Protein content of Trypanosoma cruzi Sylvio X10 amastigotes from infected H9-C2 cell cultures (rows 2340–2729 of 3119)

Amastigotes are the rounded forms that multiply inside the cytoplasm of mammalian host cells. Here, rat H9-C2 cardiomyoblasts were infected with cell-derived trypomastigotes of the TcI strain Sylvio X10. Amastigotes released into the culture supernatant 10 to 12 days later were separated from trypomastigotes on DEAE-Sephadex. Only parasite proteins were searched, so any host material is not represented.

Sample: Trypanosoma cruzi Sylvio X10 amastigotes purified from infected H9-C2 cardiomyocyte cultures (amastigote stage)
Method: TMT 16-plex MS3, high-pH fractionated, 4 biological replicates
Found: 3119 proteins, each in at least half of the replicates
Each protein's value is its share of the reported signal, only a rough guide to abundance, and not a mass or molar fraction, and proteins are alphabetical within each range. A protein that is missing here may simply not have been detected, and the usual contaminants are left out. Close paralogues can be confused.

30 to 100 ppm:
gene,description
A0A2S1JL57,Aldo/keto reductase
C3747_10g482,Uncharacterized protein
C3747_110g88,D-aminoacyl-tRNA deacylase
C3747_112g80,Putative inositol/phosphatidylinositol phosphatase
C3747_115g193,HECT domain-containing protein
C3747_116g5,Uncharacterized protein
C3747_11g398,Putative aldo/keto reductase
C3747_126g141,Target of rapamycin (TOR) kinase 1
C3747_12g29,Miltefosine transporter beta subunit
C3747_139g58,"Putative malonyl-CoA decarboxylase, mitochondrial"
C3747_18g223,Putative RNA-binding protein 29
C3747_19g192,Putative mitochondrial RNA binding complex 1 subunit
C3747_19g75,Mitochondrial RNA binding protein
C3747_246g26,Cyclic nucleotide-binding domain-containing protein
C3747_25g24,asparagine--tRNA ligase
C3747_2g300,Putative mitochondrial carrier protein
C3747_32g174,UDP-GlcNAc:polypeptide N-acetylglucosaminyltransferase
C3747_33g123,tRNA (adenine(58)-N(1))-methyltransferase non-catalytic subunit TRM6
C3747_33g165,Leishmanolysin-like peptidase
C3747_33g77,Sucrase/ferredoxin-like family protein
C3747_356g29,Transcription factor Pcc1
C3747_37g100,Putative glycosyl transferase-like protein
C3747_37g173,Putative ATP-dependent RNA helicase
C3747_384g6,Protein phosphatase
C3747_3g98,Uncharacterized protein
C3747_43g219,Major facilitator superfamily domain-containing protein 1
C3747_45g160,Eukaryotic translation initiation factor 3 30 kDa subunit
C3747_488g5,Uncharacterized protein
C3747_48g26,Phospholipid-transporting ATPase
C3747_4g767,Scaffold protein Nfu/NifU N-terminal domain-containing protein
C3747_58g318,Putative transcription activator
C3747_63g35,serine O-acetyltransferase
C3747_73g316c,Putative ribosomal protein L24
C3747_74g56,Suppressor of forked domain-containing protein
C3747_76g227,Large ribosomal subunit protein bL20c
C3747_83g82,Uncharacterized protein
C3747_92g78,Uncharacterized protein
C3747_96g103,Protein phosphatase inhibitor 2
C3747_9g249,Putative glycosomal transporter (GAT3)
C4B63_104g83,Putative adrenodoxin
C4B63_111g36,non-specific serine/threonine protein kinase
C4B63_112g17,FIST domain-containing protein
C4B63_113g65,very-long-chain (3R)-3-hydroxyacyl-CoA dehydratase
C4B63_116g4,Plasma membrane ATPase
C4B63_118g20,Putative retrotransposon hot spot (RHS) protein
C4B63_11g52,Uncharacterized protein
C4B63_12g192,Uncharacterized protein
C4B63_12g209,Putative 60S ribosomal protein L24
C4B63_12g297,SURP motif domain-containing protein
C4B63_131g51,Putative retrotransposon hot spot protein (RHS)
C4B63_133g44,Putative 60S ribosomal protein L14
C4B63_133g50,Flagellar Member 3
C4B63_138g38,Uncharacterized protein
C4B63_13g130,ER membrane protein complex subunit 3
C4B63_13g160,"Putative 6-phosphofructo-2-kinase/fructose-2,6-bisphosphatase, putative"
C4B63_13g297,Putative Axonemal inner arm dynein light chain
C4B63_144g23,Uncharacterized protein
C4B63_14g12,adenylate cyclase
C4B63_164g14,"Putative trans-sialidase, Group II"
C4B63_17g180,RRM domain-containing protein
C4B63_17g198,DUF4200 domain-containing protein
C4B63_17g282,SPRY domain-containing protein
C4B63_18g153,T-complex protein 11
C4B63_18g230,Uncharacterized protein
C4B63_18g240,Uncharacterized protein
C4B63_18g252,Uncharacterized protein
C4B63_19g201,Amino acid tansporter
C4B63_19g83,Regulatory-associated protein of TOR1
C4B63_20g158,Putative mitochondrial RNA binding protein
C4B63_20g311,Uncharacterized protein
C4B63_20g41,RNA helicase
C4B63_22g292,Putative deoxyhypusine synthase
C4B63_235g10,Transmembrane protein
C4B63_23g218,Uncharacterized protein
C4B63_272g24,Putative retrotransposon hot spot (RHS) protein
C4B63_281g8,Translation initiation factor eIF2B subunit delta
C4B63_284g5,Putative antigenic protein
C4B63_28g179,C2H2-type domain-containing protein
C4B63_2g176,Putative elongation factor 1-alpha
C4B63_2g393,RRM domain-containing protein
C4B63_2g442,Putative Mitochondrial SSU ribosomal protein
C4B63_2g448,Putative Unc104-like kinesin
C4B63_2g767,EF-hand domain-containing protein
C4B63_2g799,tRNA wybutosine-synthesizing protein 4
C4B63_30g174,Tetratricopeptide repeat
C4B63_30g242,peptidyl-tRNA hydrolase
C4B63_32g260,B30.2/SPRY domain-containing protein
C4B63_32g32,Uncharacterized protein
C4B63_33g144,Transglutaminase-like domain-containing protein
C4B63_33g380,Mucin-associated surface protein (MASP)
C4B63_38g320c,CHCH domain-containing protein
C4B63_40g99,Conserved oligomeric Golgi complex subunit 2
C4B63_41g136,SAC3/GANP/THP3 conserved domain-containing protein
C4B63_41g197,Integral membrane bound transporter domain-containing protein
C4B63_42g200,Putative bystin
C4B63_42g81,Putative DREV methyltransferase
C4B63_43g1033c,Uncharacterized protein
C4B63_43g863c,BolA-like protein
C4B63_45g1143c,"Succinate dehydrogenase assembly factor 4, mitochondrial"
C4B63_45g121,"Putative 6-phosphofructo-2-kinase/fructose-2,6-biphosphatase"
C4B63_45g139,non-specific serine/threonine protein kinase
C4B63_46g27,AAA+ ATPase domain-containing protein
C4B63_48g31,Uncharacterized protein
C4B63_49g118,UDP-galactose transporter
C4B63_49g179,Uncharacterized protein
C4B63_4g229,Uncharacterized protein
C4B63_4g354,Putative synaptotagmin
C4B63_51g115,Peptidase M24 domain-containing protein
C4B63_52g133,Putative kinesin-like protein
C4B63_52g30,Uncharacterized protein
C4B63_53g216,Putative retrotransposon hot spot (RHS) protein
C4B63_54g186,Putative retrotransposon hot spot (RHS) protein
C4B63_54g78,Uncharacterized protein
C4B63_54g80,Uncharacterized protein
C4B63_55g166,Putative endoplasmic reticulum oxidoreductin
C4B63_56g95,Putative paraflagellar rod protein
C4B63_58g59,CHAT domain-containing protein
C4B63_59g129,Putative MIX protein
C4B63_61g133,Putative kinesin
C4B63_63g53,Uncharacterized protein
C4B63_63g99,Putative legume-like lectin
C4B63_64g115,Uncharacterized protein
C4B63_6g487,Uncharacterized protein
C4B63_70g114,Uncharacterized protein
C4B63_75g99,Putative retrotransposon hot spot (RHS) protein
C4B63_76g136,Pre-mRNA-splicing factor 18
C4B63_7g396,Uncharacterized protein
C4B63_7g423,Proteasome subunit beta
C4B63_81g106,"Chaperonin HSP60, mitochondrial"
C4B63_83g64,Cytochrome b5 heme-binding domain-containing protein
C4B63_87g24,Putative nonspecific lipid-transfer protein
C4B63_87g26,Putative formin homology 2 (FH2) domain protein
C4B63_8g509,Cilia- and flagella-associated protein 61 N-terminal domain-containing protein
C4B63_93g62,Pentacotripeptide-repeat region of PRORP domain-containing protein
C4B63_93g66,HTH OST-type domain-containing protein
C4B63_98g2,Uncharacterized protein
C4B63_9g248,Intraflagellar transport protein 43
C4B63_9g490,Putative aquaporin-like protein
ECC02_000358,Zinc finger CCCH domain-containing protein 47
ECC02_001507,Ubiquitin-like domain-containing protein
ECC02_001948,WW domain-containing protein
ECC02_002101,V-type proton ATPase subunit H
ECC02_002331,EF-hand domain-containing protein
ECC02_002618,AAA+ ATPase domain-containing protein
ECC02_002715,Charged multivesicular body protein 1a
ECC02_003022,Hemagluttinin family protein
ECC02_003585,Cleavage and polyadenylation specificity factor subunit 2
ECC02_004529,Uncharacterized protein
ECC02_004710,PH domain-containing protein
ECC02_004732,Cyclic nucleotide-binding domain-containing protein
ECC02_004886,VPS37 C-terminal domain-containing protein
ECC02_005304,Transcription factor 25
ECC02_005623,Phosphatidylinositol-4-phosphate 5-kinase related
ECC02_005897,Uncharacterized protein
ECC02_006587,Adenosine monophosphate deaminase
ECC02_007114,RanBP2-type domain-containing protein
ECC02_007471,Uncharacterized protein
ECC02_008200,Non-specific serine/threonine protein kinase
ECC02_008707,Basal body protein
ECC02_009284,Electon transport protein SCO1/SCO2
ECC02_009495,NTF2 domain-containing protein
KAP3,Kinetoplast DNA-associated protein 3
LSM8,U6 snRNA-associated Sm-like protein LSm8
M4H1Y0,Ubiquitin hydrolase
MOQ_000029,Uncharacterized protein
MOQ_001339,Protein kinase domain-containing protein
MOQ_003361,IFT81 calponin homology domain-containing protein
MOQ_005608,"Elongation factor 1-alpha (Ef-1-alpha), putative"
MOQ_006563,leucine--tRNA ligase
MOQ_007141,Regulator of chromosome condensation 1-like protein
MOQ_009325,C2 NT-type domain-containing protein
Q9UA69,Beta tubulin
Tc00.1047053503715.30,"Small GTP-binding protein Rab1, putative"
Tc00.1047053503823.10,"Serine/threonine-protein phosphatase PGAM5, mitochondrial"
Tc00.1047053503891.30,"Phosphatidylinositol-4-phosphate 5-kinase, putative"
Tc00.1047053504045.120,Mitochondrial RNA binding complex 1 subunit
Tc00.1047053504105.20,"Eukaryotic translation initiation factor 5, putative"
Tc00.1047053504147.330,Nucleoporin
Tc00.1047053504557.60,Phytanoyl-CoA dioxygenase
Tc00.1047053505999.70,Uncharacterized protein
Tc00.1047053506195.160,DUF1935 domain-containing protein
Tc00.1047053506213.40,Leucine-rich repeat protein (LRRP)
Tc00.1047053506337.10,"Vacuolar protein sorting-associated protein-like, putative"
Tc00.1047053506337.150,Uncharacterized protein
Tc00.1047053506999.30,Uncharacterized protein
Tc00.1047053507517.50,Uncharacterized protein
Tc00.1047053509065.90,DUF2817 domain-containing protein
Tc00.1047053509151.70,Uncharacterized protein
Tc00.1047053509553.30,"Ribonuclease mar1, putative"
Tc00.1047053509791.160,Nucleoporin
Tc00.1047053509859.10,BAR domain-containing protein
Tc00.1047053510149.140,"RNA-binding protein, putative"
Tc00.1047053510329.90,"C-8 sterol isomerase, putative"
Tc00.1047053510525.20,Large ribosomal subunit protein uL22c
Tc00.1047053510743.90,CCHC-type domain-containing protein
Tc00.1047053511285.40,Uncharacterized protein
Tc00.1047053511717.20,Serine/threonine-protein phosphatase 2A 55 kDa regulatory subunit B
Tc00.1047053511907.70,"Short chain dehydrogenase/reductase, putative"
TCDM_00204,Uncharacterized protein
TCDM_00262,mitogen-activated protein kinase kinase
TCDM_00555,IQ calmodulin-binding protein
TCDM_00629,Pumilio
TCDM_01367,6-phosphofructo-2-kinase/fructose-2
TCDM_01573,Golgi reassembly stacking protein
TCDM_01587,MYND-type domain-containing protein
TCDM_01901,Oxidation resistance protein 1
TCDM_01947,ABC transporter
TCDM_01990,Secretory carrier-associated membrane protein
TCDM_02171,Uncharacterized protein
TCDM_02388,Mucin TcMUCII
TCDM_02399,"Dolichyl-P-Man:GDP-ManGlcNAc2-PP-dolichyl beta-1,4-mannosyltransferase"
TCDM_02587,Uncharacterized protein
TCDM_02632,MORN repeat-containing protein 5
TCDM_02895,B box-type domain-containing protein
TCDM_02993,C3H1-type domain-containing protein
TCDM_03071,Uncharacterized protein
TCDM_03548,RanBP2-type domain-containing protein
TCDM_03836,Trichohyalin-plectin-homology domain-containing protein
TCDM_04036,Uncharacterized protein
TCDM_04074,Gamma-soluble NSF attachment protein
TCDM_04638,Uncharacterized protein
TCDM_05011,Uncharacterized protein
TCDM_05131,WW domain-containing protein
TCDM_05168,FAD-binding PCMH-type domain-containing protein
TCDM_05177,Zinc-finger protein ZPR1
TCDM_05228,Uncharacterized protein
TCDM_05278,ethanolamine-phosphate cytidylyltransferase
TCDM_05371,Signal recognition particle subunit SRP72
TCDM_05474,Uncharacterized protein
TCDM_05710,Uncharacterized protein
TCDM_06362,F5/8 type C domain-containing protein
TCDM_06415,Leucine-rich repeat protein (LRRP)
TCDM_06490,PIH1D1/2/3 CS-like domain-containing protein
TCDM_06504,Flagellar attachment zone protein 1 conserved domain-containing protein
TCDM_06910,Uncharacterized protein
TCDM_06958,Thioredoxin-like fold domain-containing protein
TCDM_07237,PFU domain-containing protein
TCDM_07300,Nicastrin
TCDM_07356,Uncharacterized protein
TCDM_07401,RRM domain-containing protein
TCDM_07457,ATP-grasp domain-containing protein
TCDM_07765,non-specific serine/threonine protein kinase
TCDM_08037,Uncharacterized protein
TCDM_08070,Iron-sulfur assembly protein 1
TCDM_08288,Dipeptidyl-peptidase 8-like serine peptidase
TCDM_08505,Uncharacterized protein
TCDM_08628,Serine/threonine protein phosphatase
TCDM_08875,Myosin heavy chain
TCDM_09240,Uncharacterized protein
TCDM_09441,Uncharacterized protein
TCDM_09593,Trans-sialidase
TCDM_10211,Exonuclease domain-containing protein
TCDM_10373,Chromosome partition protein Smc
TCDM_11487,Neutral sphingomyelinase activation associated factor-like protein
TCDM_11776,Uncharacterized protein
TCDM_12147,Sialidase domain-containing protein
TCDM_12384,Retrotransposon hot spot (RHS) protein
TCDM_13461,Retrotransposon hot spot (RHS) protein
TCDM_13774,Uncharacterized protein
TCDM_13936,Ribosomal protein L30 ferredoxin-like fold domain-containing protein
TCDM_14072,Uncharacterized protein
TCDM_14276,DoxX
TCDM_14392,Mitochondrial RNA-binding protein 2
TCDM_14439,Uncharacterized protein

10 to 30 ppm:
gene name,description
C3747_10g433,"DNA-directed RNA polymerases I, II, and III subunit RPABC3"
C3747_158g71,RAB GDP dissociation inhibitor alpha
C3747_193g57,Solanesyl-diphosphate synthase
C3747_199g4,Putative cation-transporting ATPase
C3747_1g372,Uncharacterized protein
C3747_21g202,U2A'/phosphoprotein 32 family A C-terminal domain-containing protein
C3747_22g57,IQ and ubiquitin-like domain-containing protein
C3747_24g19,tRNA-dihydrouridine(47) synthase
C3747_264g14,Putative ABC transporter
C3747_28g332,Uncharacterized protein
C3747_2g628,Outer arm dynein light chain 7
C3747_2g629,Uncharacterized protein
C3747_324g15,Methyltransferase type 11 domain-containing protein
C3747_32g165,PSI domain-containing protein
C3747_33g113,Nucleoporin
C3747_40g300c,Tim10-like domain-containing protein
C3747_43g150,Uncharacterized protein
C3747_45g253,Uncharacterized protein
C3747_470g2,Dynein axonemal intermediate chain 4
C3747_47g274,Uncharacterized protein
C3747_60g123,adenylate kinase
C3747_60g59,SKP1-like protein
C3747_69g217,Putative dynein light chain
C3747_76g225,Macro domain-containing protein
C3747_7g337,Protein kinase domain-containing protein
C3747_9g256,Putative radial spoke protein 3
C4B63_10g116,Flagellar Member 6
C4B63_11g473,DNL-type domain-containing protein
C4B63_14g159,Immunodominant antigen
C4B63_164g41,"Putative dynein light chain 2B, cytoplasmic"
C4B63_17g95,Vacuolar protein sorting-associated protein 29
C4B63_184g38,RNA polymerase II-associated protein 3
C4B63_18g284,Translin-associated factor X-interacting protein 1 N-terminal domain-containing protein
C4B63_18g290,RBR-type E3 ubiquitin transferase
C4B63_20g154,Flagellar Member 7
C4B63_22g288,Putative Midasin
C4B63_22g51,Cytidyltransferase-like domain-containing protein
C4B63_23g264,6-phosphofructo-2-kinase 1
C4B63_24g183,Engulfment and cell motility domain-containing protein
C4B63_250g25,Putative retrotransposon hot spot (RHS) protein
C4B63_26g250,Uncharacterized protein
C4B63_26g266,Ubiquitin-like modifier-activating enzyme 5
C4B63_2g299,Histidine phosphatase superfamily (Branch 1)
C4B63_2g70,Uncharacterized protein
C4B63_2g96,Double RNA binding domain protein 9
C4B63_30g186,Uncharacterized protein
C4B63_314g11,Uncharacterized protein
C4B63_34g106,Uncharacterized protein
C4B63_34g313,"Putative casein kinase II, alpha chain"
C4B63_354g14,Putative retrotransposon hot spot (RHS) protein
C4B63_361g14,Nucleoside 2-deoxyribosyltransferase
C4B63_40g52,Tetratricopeptide SHNi-TPR domain-containing protein
C4B63_442g10,Cilia- and flagella-associated protein 299
C4B63_44g179,Putative RNA-binding protein
C4B63_47g33,Malate dehydrogenase
C4B63_48g140,Leucine-rich repeat protein (LRRP)
C4B63_52g33,ADP/ATP translocase
C4B63_55g27,Uncharacterized protein
C4B63_56g38,"Enoyl-[acyl-carrier-protein] reductase, mitochondrial"
C4B63_6g139,Putative NADPH--cytochrome P450 reductase
C4B63_6g256,dihydrolipoyllysine-residue succinyltransferase
C4B63_6g573,Leucine zipper transcription factor-like protein 1
C4B63_76g32,"Putative guide RNA associated protein, GAP2"
C4B63_7g98,non-specific serine/threonine protein kinase
C4B63_83g84,Uncharacterized protein
C4B63_84g25,Putative sterol C-24 reductase
C4B63_84g75,Uncharacterized protein
C4B63_94g51,Srp40 C-terminal domain-containing protein
C4B63_9g246,Putative rRNA methyltransferase
C4B63_9g391,Flagellar attachment zone protein 1 conserved domain-containing protein
C4B63_9g395,Flagellar attachment zone protein 1 conserved domain-containing protein
ECC02_001271,Fumarylacetoacetase-like C-terminal domain-containing protein
ECC02_002246,3-oxo-5-alpha-steroid
ECC02_004614,Cleavage and polyadenylation specificity factor subunit 5
ECC02_005042,Elongation of fatty acids protein
ECC02_007511,arginine--tRNA ligase
MOQ_007276,"Septum formation inhibitor, Maf-like protein, putative"
MOQ_010232,Amidase domain-containing protein
Tc00.1047053405737.14,Uncharacterized protein
Tc00.1047053503971.50,Trichohyalin-plectin-homology domain-containing protein
Tc00.1047053506301.20,"Golgi reassembly stacking protein (GRASP homologue), putative"
Tc00.1047053506583.10,"Small nuclear ribonucleoprotein, putative"
Tc00.1047053506693.50,Uncharacterized protein
Tc00.1047053506733.50,"Actin-like protein, putative"
Tc00.1047053507023.280,Adenylate kinase isoenzyme 6 homolog
Tc00.1047053507053.10,"50S ribosomal protein L7Ae, putative"
Tc00.1047053507541.30,non-specific serine/threonine protein kinase
Tc00.1047053507915.5,"Glutaminyl-tRNA synthetase, putative"
Tc00.1047053508153.454,Uncharacterized protein
Tc00.1047053508257.204,Cytochrome c oxidase assembly protein PET191
Tc00.1047053508879.10,C3H1-type domain-containing protein
Tc00.1047053509003.40,"Calpain-like cysteine peptidase, putative"
Tc00.1047053509099.150,"Protein kinase, putative"
Tc00.1047053509573.40,RanBP2-type domain-containing protein
Tc00.1047053509911.90,"Peptidase, putative"
Tc00.1047053510301.40,Uncharacterized protein
Tc00.1047053510429.30,Uncharacterized protein
Tc00.1047053511143.12,Microtubule-binding protein MIP-T3
Tc00.1047053511367.129,Thioesterase domain-containing protein
TCDM_00269,SET domain-containing protein
TCDM_00274,Flagellum attachment zone protein 19
TCDM_00895,Cap-specific mRNA (nucleoside-2'-O-)-methyltransferase
TCDM_01191,Serine/threonine protein kinase
TCDM_01263,Uncharacterized protein
TCDM_01744,RRM domain-containing protein
TCDM_01789,Vesicular transport-associated repeat protein
TCDM_01954,Heat shock protein DNAJ
TCDM_02172,Replication factor C
TCDM_02250,Uncharacterized protein
TCDM_02333,Uncharacterized protein
TCDM_02956,Uncharacterized protein
TCDM_03843,Cyclophilin
TCDM_04469,Phosphoglycerate kinase
TCDM_04514,ethanolamine kinase
TCDM_05573,ABC transporter
TCDM_05650,Uncharacterized protein
TCDM_05706,BRCT domain-containing protein
TCDM_06022,Putative RNA-editing complex protein MP81
TCDM_06430,Trans-sialidase
TCDM_06512,Uncharacterized protein
TCDM_06645,Flagellum attachment zone protein 13
TCDM_07636,C2HC/C3H-type domain-containing protein
TCDM_08777,Kinesin-like protein
TCDM_09354,DNA-directed RNA polymerase III subunit RPC3
TCDM_09596,Calpain catalytic domain-containing protein
TCDM_10376,Uncharacterized protein